**Drosophila melanogaster NADH dehydrogenase [ubiquinone] iron-sulfur protein 3, mitochondrial (ND-30)**

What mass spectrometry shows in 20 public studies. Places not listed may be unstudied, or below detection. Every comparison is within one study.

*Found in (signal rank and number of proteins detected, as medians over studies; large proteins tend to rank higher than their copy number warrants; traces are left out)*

- flight muscle: rank 90 of 2200 (1 study)
- whole body: rank 240 of 3100 (3 studies, 160 to 280)
- head: rank 310 of 4600 (4 studies, 110 to 520)
- female reproductive tract: rank 270 of 1700 (1 study)
- testis: rank 550 of 5700 (1 study)
- prepupa: rank 760 of 6900 (1 study)
- midgut: rank 440 of 1400 (3 studies, 330 to 690)
- larva: rank 960 of 5100 (2 studies, 720 to 1200)
- male accessory gland: rank 520 of 1500 (1 study)
- S2R+ cells: rank 2500 of 4200 (1 study)

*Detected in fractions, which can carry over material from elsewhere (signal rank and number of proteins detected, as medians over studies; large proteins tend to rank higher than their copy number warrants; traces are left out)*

- brain, mitochondria: rank 320 of 2000 (1 study)
- Kc167 cells, nucleus: rank 540 of 3600 (1 study)

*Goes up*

- P. entomophila infection (6 h) vs uninfected — dissected guts of adult male Drosophila melanogaster — 2.3× (n=5)
- P. entomophila infection (16 h) vs uninfected — dissected guts of adult male Drosophila melanogaster — 2.6× (n=5)
- P. entomophila infection (16 h) vs uninfected — dissected guts of adult female Drosophila melanogaster — 2.3× (n=5)
- heterozygous tim14 mutation vs mtDNA mutator alone — whole third instar Drosophila melanogaster larvae — 1.6× (n=4)

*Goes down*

- POLγ exonuclease-deficient mtDNA mutator vs tamas wild-type control — fat body of third instar Drosophila melanogaster larvae — 1.8× (n=4)
- salm knockdown vs wild type — indirect flight muscles of adult Drosophila melanogaster — 2.7× (n=2)
- POLγ exonuclease-deficient mtDNA mutator vs tamas wild-type control — whole third instar Drosophila melanogaster larvae — 2.6× (n=4)

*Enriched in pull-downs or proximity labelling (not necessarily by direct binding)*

- Sickie co-immunoprecipitation vs mCherry control — co-immunoprecipitates from Drosophila melanogaster tissue — quantified only in Sickie pull-down (n=3)

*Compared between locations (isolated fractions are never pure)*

- jump muscle vs flight muscle — Drosophila melanogaster — 9.2× lower (n=2)